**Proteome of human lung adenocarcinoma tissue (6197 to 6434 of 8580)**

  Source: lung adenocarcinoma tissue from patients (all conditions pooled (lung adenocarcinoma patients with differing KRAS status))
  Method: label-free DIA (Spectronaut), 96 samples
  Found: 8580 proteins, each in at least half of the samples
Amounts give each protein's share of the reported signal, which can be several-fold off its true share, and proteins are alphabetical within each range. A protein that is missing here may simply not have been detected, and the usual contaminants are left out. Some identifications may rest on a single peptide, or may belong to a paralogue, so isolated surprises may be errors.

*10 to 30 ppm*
{"gene name": "ABCA8", "description": "ABC-type organic anion transporter ABCA8"}
{"gene name": "ADAMTS4", "description": "A disintegrin and metalloproteinase with thrombospondin motifs 4"}
{"gene name": "ADCK1", "description": "AarF domain-containing protein kinase 1"}
{"gene name": "AKAP9", "description": "A-kinase anchor protein 9"}
{"gene name": "ALG14", "description": "UDP-N-acetylglucosamine transferase subunit ALG14"}
{"gene name": "ANAPC1", "description": "Anaphase-promoting complex subunit 1"}
{"gene name": "ANAPC5", "description": "Anaphase-promoting complex subunit 5"}
{"gene name": "ANKRD44", "description": "Serine/threonine-protein phosphatase 6 regulatory ankyrin repeat subunit B"}
{"gene name": "ANXA8L1", "description": "Annexin A8-like protein 1"}
{"gene name": "AOX1", "description": "Aldehyde oxidase"}
{"gene name": "ARHGAP31", "description": "Rho GTPase-activating protein 31"}
{"gene name": "ARHGEF40", "description": "Rho guanine nucleotide exchange factor 40"}
{"gene name": "ARIH2", "description": "E3 ubiquitin-protein ligase ARIH2"}
{"gene name": "ARNT", "description": "Aryl hydrocarbon receptor nuclear translocator"}
{"gene name": "ASAP1", "description": "Arf-GAP with SH3 domain, ANK repeat and PH domain-containing protein 1"}
{"gene name": "ATAD3B", "description": "ATPase family AAA domain-containing protein 3B"}
{"gene name": "ATF7IP", "description": "Activating transcription factor 7-interacting protein 1"}
{"gene name": "ATP13A2", "description": "Polyamine-transporting ATPase 13A2"}
{"gene name": "ATRX", "description": "Transcriptional regulator ATRX"}
{"gene name": "AXL", "description": "Tyrosine-protein kinase receptor UFO"}
{"gene name": "B3GNT7", "description": "UDP-GlcNAc:betaGal beta-1,3-N-acetylglucosaminyltransferase 7"}
{"gene name": "BAIAP2L1", "description": "BAR/IMD domain-containing adapter protein 2-like 1"}
{"gene name": "BBX", "description": "HMG box transcription factor BBX"}
{"gene name": "BCAS3", "description": "BCAS3 microtubule associated cell migration factor"}
{"gene name": "BIRC2", "description": "Baculoviral IAP repeat-containing protein 2"}
{"gene name": "BMI1", "description": "Polycomb complex protein BMI-1"}
{"gene name": "BMP5", "description": "Bone morphogenetic protein 5"}
{"gene name": "BUD23", "description": "18S rRNA (guanine-N(7))-methyltransferase"}
{"gene name": "C2orf76", "description": "UPF0538 protein C2orf76"}
{"gene name": "CAPN7", "description": "Calpain-7"}
{"gene name": "CCDC86", "description": "Coiled-coil domain-containing protein 86"}
{"gene name": "CCDC90B", "description": "Coiled-coil domain-containing protein 90B, mitochondrial"}
{"gene name": "CCNH", "description": "Cyclin-H"}
{"gene name": "CCNYL1", "description": "Cyclin-Y-like protein 1"}
{"gene name": "CDS2", "description": "Phosphatidate cytidylyltransferase 2"}
{"gene name": "CEP162", "description": "Centrosomal protein of 162 kDa"}
{"gene name": "CES2", "description": "Cocaine esterase"}
{"gene name": "CHD1L", "description": "Chromodomain-helicase-DNA-binding protein 1-like"}
{"gene name": "CHL1", "description": "Neural cell adhesion molecule L1-like protein"}
{"gene name": "CHM", "description": "Rab proteins geranylgeranyltransferase component A 1"}
{"gene name": "CHPF", "description": "Chondroitin sulfate synthase 2"}
{"gene name": "CIC", "description": "Protein capicua homolog"}
{"gene name": "CLASP1", "description": "CLIP-associating protein 1"}
{"gene name": "CLASP2", "description": "CLIP-associating protein 2"}
{"gene name": "CLCC1", "description": "Chloride channel CLIC-like protein 1"}
{"gene name": "CNNM4", "description": "Metal transporter CNNM4"}
{"gene name": "COIL", "description": "Coilin"}
{"gene name": "COL6A5", "description": "Collagen alpha-5(VI) chain"}
{"gene name": "COQ5", "description": "2-methoxy-6-polyprenyl-1,4-benzoquinol methylase, mitochondrial"}
{"gene name": "CRTC2", "description": "CREB-regulated transcription coactivator 2"}
{"gene name": "CTIF", "description": "CBP80/20-dependent translation initiation factor"}
{"gene name": "CYP2U1", "description": "Cytochrome P450 2U1"}
{"gene name": "CYP4B1", "description": "Cytochrome P450 4B1"}
{"gene name": "DAP", "description": "Death-associated protein 1"}
{"gene name": "DDX20", "description": "Probable ATP-dependent RNA helicase DDX20"}
{"gene name": "DDX24", "description": "ATP-dependent RNA helicase DDX24"}
{"gene name": "DHX32", "description": "Putative pre-mRNA-splicing factor ATP-dependent RNA helicase DHX32"}
{"gene name": "DNAH10", "description": "Dynein axonemal heavy chain 10"}
{"gene name": "DNAJA4", "description": "DnaJ homolog subfamily A member 4"}
{"gene name": "DPH2", "description": "2-(3-amino-3-carboxypropyl)histidine synthase subunit 2"}
{"gene name": "DPH5", "description": "Diphthine methyl ester synthase"}
{"gene name": "DYRK1A", "description": "Dual specificity tyrosine-phosphorylation-regulated kinase 1A"}
{"gene name": "EIF4E3", "description": "Eukaryotic translation initiation factor 4E type 3"}
{"gene name": "ERN1", "description": "Serine/threonine-protein kinase/endoribonuclease IRE1"}
{"gene name": "EXD2", "description": "Exonuclease 3'-5' domain-containing protein 2"}
{"gene name": "FARP2", "description": "FERM, ARHGEF and pleckstrin domain-containing protein 2"}
{"gene name": "FBXW9", "description": "F-box/WD repeat-containing protein 9"}
{"gene name": "FCN1", "description": "Ficolin-1"}
{"gene name": "FGGY", "description": "FGGY carbohydrate kinase domain-containing protein"}
{"gene name": "FGL2", "description": "Fibroleukin"}
{"gene name": "FHIP1B", "description": "FHF complex subunit HOOK-interacting protein 1B"}
{"gene name": "FLRT3", "description": "Leucine-rich repeat transmembrane protein FLRT3"}
{"gene name": "FYB1", "description": "FYN-binding protein 1"}
{"gene name": "GAB1", "description": "GRB2-associated-binding protein 1"}
{"gene name": "GAN", "description": "Gigaxonin"}
{"gene name": "GCFC2", "description": "Intron Large complex component GCFC2"}
{"gene name": "GFAP", "description": "Glial fibrillary acidic protein"}
{"gene name": "GFOD1", "description": "Glucose-fructose oxidoreductase domain-containing protein 1"}
{"gene name": "GNA15", "description": "Guanine nucleotide-binding protein subunit alpha-15"}
{"gene name": "GP1BA", "description": "Platelet glycoprotein Ib alpha chain"}
{"gene name": "GP9", "description": "Platelet glycoprotein IX"}
{"gene name": "GRHL2", "description": "Grainyhead-like protein 2 homolog"}
{"gene name": "GTPBP3", "description": "5-taurinomethyluridine-[tRNA] synthase subunit GTPB3, mitochondrial"}
{"gene name": "HAPLN3", "description": "Hyaluronan and proteoglycan link protein 3"}
{"gene name": "HDAC10", "description": "Polyamine deacetylase HDAC10"}
{"gene name": "HDAC3", "description": "Histone deacetylase 3"}
{"gene name": "HERC1", "description": "Probable E3 ubiquitin-protein ligase HERC1"}
{"gene name": "HFE", "description": "Hereditary hemochromatosis protein"}
{"gene name": "HMGN5", "description": "High mobility group nucleosome-binding domain-containing protein 5"}
{"gene name": "HOMER3", "description": "Homer protein homolog 3"}
{"gene name": "HSD11B1", "description": "11-beta-hydroxysteroid dehydrogenase 1"}
{"gene name": "IFI44", "description": "Interferon-induced protein 44"}
{"gene name": "IFT122", "description": "Intraflagellar transport protein 122 homolog"}
{"gene name": "IGHV1-45", "description": "Immunoglobulin heavy variable 1-45"}
{"gene name": "IQUB", "description": "IQ motif and ubiquitin-like domain-containing protein"}
{"gene name": "ITIH5", "description": "Inter-alpha-trypsin inhibitor heavy chain H5"}
{"gene name": "JMJD7", "description": "Bifunctional peptidase and (3S)-lysyl hydroxylase JMJD7"}
{"gene name": "KAT7", "description": "Histone acetyltransferase KAT7"}
{"gene name": "KBTBD2", "description": "Kelch repeat and BTB domain-containing protein 2"}
{"gene name": "KCNJ15", "description": "ATP-sensitive inward rectifier potassium channel 15"}
{"gene name": "KCTD10", "description": "BTB/POZ domain-containing adapter for CUL3-mediated RhoA degradation protein 3"}
{"gene name": "KIN", "description": "DNA/RNA-binding protein KIN17"}
{"gene name": "KLC3", "description": "Kinesin light chain 3"}
{"gene name": "LIME1", "description": "Lck-interacting transmembrane adapter 1"}
{"gene name": "LIX1L", "description": "LIX1-like protein"}
{"gene name": "LRRC8A", "description": "Volume-regulated anion channel subunit LRRC8A"}
{"gene name": "LYRM1", "description": "LYR motif-containing protein 1"}
{"gene name": "MAP2K7", "description": "Dual specificity mitogen-activated protein kinase kinase 7"}
{"gene name": "MAP4K5", "description": "Mitogen-activated protein kinase kinase kinase kinase 5"}
{"gene name": "MARK3", "description": "MAP/microtubule affinity-regulating kinase 3"}
{"gene name": "MBD3", "description": "Methyl-CpG-binding domain protein 3"}
{"gene name": "MCEMP1", "description": "Mast cell-expressed membrane protein 1"}
{"gene name": "MCOLN1", "description": "Mucolipin-1"}
{"gene name": "MED1", "description": "Mediator of RNA polymerase II transcription subunit 1"}
{"gene name": "MED12", "description": "Mediator of RNA polymerase II transcription subunit 12"}
{"gene name": "MED14", "description": "Mediator of RNA polymerase II transcription subunit 14"}
{"gene name": "MED16", "description": "Mediator of RNA polymerase II transcription subunit 16"}
{"gene name": "MED18", "description": "Mediator of RNA polymerase II transcription subunit 18"}
{"gene name": "MED25", "description": "Mediator of RNA polymerase II transcription subunit 25"}
{"gene name": "MED6", "description": "Mediator of RNA polymerase II transcription subunit 6"}
{"gene name": "MELTF", "description": "Melanotransferrin"}
{"gene name": "MORC2", "description": "ATPase MORC2"}
{"gene name": "MORF4L2", "description": "Mortality factor 4-like protein 2"}
{"gene name": "MPEG1", "description": "Macrophage-expressed gene 1 protein"}
{"gene name": "MRPL33", "description": "Large ribosomal subunit protein bL33m"}
{"gene name": "MRPL57", "description": "Large ribosomal subunit protein mL63"}
{"gene name": "MRPS18A", "description": "Large ribosomal subunit protein mL66"}
{"gene name": "MTMR12", "description": "Myotubularin-related protein 12"}
{"gene name": "MUC16", "description": "Mucin-16"}
{"gene name": "MYH7", "description": "Myosin-7"}
{"gene name": "NAA10", "description": "N-alpha-acetyltransferase 10"}
{"gene name": "NCAM2", "description": "Neural cell adhesion molecule 2"}
{"gene name": "NEMP1", "description": "Nuclear envelope integral membrane protein 1"}
{"gene name": "NKRF", "description": "NF-kappa-B-repressing factor"}
{"gene name": "NSL1", "description": "Kinetochore-associated protein NSL1 homolog"}
{"gene name": "NUP188", "description": "Nucleoporin NUP188"}
{"gene name": "OMA1", "description": "Metalloendopeptidase OMA1, mitochondrial"}
{"gene name": "OSGEPL1", "description": "tRNA N6-adenosine threonylcarbamoyltransferase, mitochondrial"}
{"gene name": "OTC", "description": "Ornithine transcarbamylase, mitochondrial"}
{"gene name": "OTUD4", "description": "OTU domain-containing protein 4"}
{"gene name": "PARL", "description": "Presenilin-associated rhomboid-like protein, mitochondrial"}
{"gene name": "PAXBP1", "description": "PAX3- and PAX7-binding protein 1"}
{"gene name": "PDGFA", "description": "Platelet-derived growth factor subunit A"}
{"gene name": "PDSS2", "description": "All trans-polyprenyl-diphosphate synthase PDSS2"}
{"gene name": "PGS1", "description": "CDP-diacylglycerol--glycerol-3-phosphate 3-phosphatidyltransferase, mitochondrial"}
{"gene name": "PHF3", "description": "PHD finger protein 3"}
{"gene name": "PHYH", "description": "Phytanoyl-CoA dioxygenase, peroxisomal"}
{"gene name": "PICK1", "description": "PRKCA-binding protein"}
{"gene name": "PLAT", "description": "Tissue-type plasminogen activator"}
{"gene name": "PLEKHF1", "description": "Pleckstrin homology domain-containing family F member 1"}
{"gene name": "POLR1E", "description": "DNA-directed RNA polymerase I subunit RPA49"}
{"gene name": "POLR1G", "description": "DNA-directed RNA polymerase I subunit RPA34"}
{"gene name": "PPIL2", "description": "RING-type E3 ubiquitin-protein ligase PPIL2"}
{"gene name": "PPIP5K1", "description": "Inositol hexakisphosphate and diphosphoinositol-pentakisphosphate kinase 1"}
{"gene name": "PPTC7", "description": "Protein phosphatase PTC7 homolog"}
{"gene name": "PRMT9", "description": "Protein arginine N-methyltransferase 9"}
{"gene name": "PROSER2", "description": "Proline and serine-rich protein 2"}
{"gene name": "PSEN2", "description": "Presenilin-2"}
{"gene name": "PSMG4", "description": "Proteasome assembly chaperone 4"}
{"gene name": "PSTPIP2", "description": "Proline-serine-threonine phosphatase-interacting protein 2"}
{"gene name": "PTPN12", "description": "Tyrosine-protein phosphatase non-receptor type 12"}
{"gene name": "PTPN13", "description": "Tyrosine-protein phosphatase non-receptor type 13"}
{"gene name": "PXDC1", "description": "PX domain-containing protein 1"}
{"gene name": "PYGO2", "description": "Pygopus homolog 2"}
{"gene name": "RALGAPA1", "description": "Ral GTPase-activating protein subunit alpha-1"}
{"gene name": "RAP2C", "description": "Ras-related protein Rap-2c"}
{"gene name": "RASA3", "description": "Ras GTPase-activating protein 3"}
{"gene name": "RECK", "description": "Reversion-inducing cysteine-rich protein with Kazal motifs"}
{"gene name": "RGCC", "description": "Regulator of cell cycle RGCC"}
{"gene name": "RGP1", "description": "RAB6A-GEF complex partner protein 2"}
{"gene name": "RINT1", "description": "RAD50-interacting protein 1"}
{"gene name": "RIT1", "description": "GTP-binding protein Rit1"}
{"gene name": "RMDN2", "description": "Regulator of microtubule dynamics protein 2"}
{"gene name": "RNF121", "description": "E3 ubiquitin ligase RNF121"}
{"gene name": "RSF1", "description": "Remodeling and spacing factor 1"}
{"gene name": "RSPH9", "description": "Radial spoke head protein 9 homolog"}
{"gene name": "RUSC1", "description": "AP-4 complex accessory subunit RUSC1"}
{"gene name": "RXRA", "description": "Retinoic acid receptor RXR-alpha"}
{"gene name": "S100A2", "description": "Protein S100-A2"}
{"gene name": "SCAI", "description": "Protein SCAI"}
{"gene name": "SCD5", "description": "Stearoyl-CoA desaturase 5"}
{"gene name": "SENP3", "description": "Sentrin-specific protease 3"}
{"gene name": "SERAC1", "description": "Protein SERAC1"}
{"gene name": "SH3YL1", "description": "SH3 domain-containing YSC84-like protein 1"}
{"gene name": "SHKBP1", "description": "SH3KBP1-binding protein 1"}
{"gene name": "SIGLEC7", "description": "Sialic acid-binding Ig-like lectin 7"}
{"gene name": "SLC15A4", "description": "Solute carrier family 15 member 4"}
{"gene name": "SLC18B1", "description": "MFS-type transporter SLC18B1"}
{"gene name": "SLC25A25", "description": "Mitochondrial adenyl nucleotide antiporter SLC25A25"}
{"gene name": "SLC29A3", "description": "Equilibrative nucleoside transporter 3"}
{"gene name": "SLC46A1", "description": "Proton-coupled folate transporter"}
{"gene name": "SMCR8", "description": "Guanine nucleotide exchange protein SMCR8"}
{"gene name": "SMIM1", "description": "Small integral membrane protein 1"}
{"gene name": "SNX24", "description": "Sorting nexin-24"}
{"gene name": "SOWAHC", "description": "Ankyrin repeat domain-containing protein SOWAHC"}
{"gene name": "SS18", "description": "Protein SSXT"}
{"gene name": "SSC5D", "description": "Soluble scavenger receptor cysteine-rich domain-containing protein SSC5D"}
{"gene name": "ST3GAL1", "description": "CMP-N-acetylneuraminate-beta-galactosamide-alpha-2,3-sialyltransferase 1"}
{"gene name": "STAU2", "description": "Double-stranded RNA-binding protein Staufen homolog 2"}
{"gene name": "SYNE3", "description": "Nesprin-3"}
{"gene name": "TAF12", "description": "Transcription initiation factor TFIID subunit 12"}
{"gene name": "TAF5", "description": "Transcription initiation factor TFIID subunit 5"}
{"gene name": "TAF6L", "description": "TAF6-like RNA polymerase II p300/CBP-associated factor-associated factor 65 kDa subunit 6L"}
{"gene name": "TAOK2", "description": "Serine/threonine-protein kinase TAO2"}
{"gene name": "TARBP2", "description": "RISC-loading complex subunit TARBP2"}
{"gene name": "TBCE", "description": "Tubulin-specific chaperone E"}
{"gene name": "TBCK", "description": "TBC domain-containing protein kinase-like protein"}
{"gene name": "TCP11L1", "description": "T-complex protein 11-like protein 1"}
{"gene name": "TDRD7", "description": "Tudor domain-containing protein 7"}
{"gene name": "TDRP", "description": "Testis development-related protein"}
{"gene name": "TECPR1", "description": "Tectonin beta-propeller repeat-containing protein 1"}
{"gene name": "TFB2M", "description": "Dimethyladenosine transferase 2, mitochondrial"}
{"gene name": "TMCO4", "description": "Transmembrane and coiled-coil domain-containing protein 4"}
{"gene name": "TMEM238", "description": "Transmembrane protein 238"}
{"gene name": "TMEM259", "description": "Membralin"}
{"gene name": "TMEM30B", "description": "Cell cycle control protein 50B"}
{"gene name": "TMEM51", "description": "Transmembrane protein 51"}
{"gene name": "TNFAIP8L2", "description": "Tumor necrosis factor alpha-induced protein 8-like protein 2"}
{"gene name": "TRAF2", "description": "TNF receptor-associated factor 2"}
{"gene name": "TRIP11", "description": "Thyroid receptor-interacting protein 11"}
{"gene name": "TRUB1", "description": "Pseudouridylate synthase TRUB1"}
{"gene name": "TSC22D3", "description": "TSC22 domain family protein 3"}
{"gene name": "UBP1", "description": "Upstream-binding protein 1"}
{"gene name": "UBTD2", "description": "Ubiquitin domain-containing protein 2"}
{"gene name": "UPF3B", "description": "Regulator of nonsense transcripts 3B"}
{"gene name": "UPRT", "description": "Uracil phosphoribosyltransferase homolog"}
{"gene name": "VMAC", "description": "Vimentin-type intermediate filament-associated coiled-coil protein"}
{"gene name": "VSNL1", "description": "Visinin-like protein 1"}
{"gene name": "YOD1", "description": "Ubiquitin thioesterase OTU1"}
{"gene name": "ZDHHC20", "description": "Palmitoyltransferase ZDHHC20"}
{"gene name": "ZEB2", "description": "Zinc finger E-box-binding homeobox 2"}
{"gene name": "ZFAND1", "description": "AN1-type zinc finger protein 1"}
{"gene name": "ZMYM2", "description": "Zinc finger MYM-type protein 2"}

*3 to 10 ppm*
{"gene": "ARHGAP35", "protein": "Rho GTPase-activating protein 35"}
{"gene": "C1GALT1C1", "protein": "C1GALT1-specific chaperone 1"}
{"gene": "KIF16B", "protein": "Kinesin-like protein KIF16B"}
{"gene": "SMAD3", "protein": "Mothers against decapentaplegic homolog 3"}
{"gene": "TYW5", "protein": "tRNA wybutosine-synthesizing protein 5"}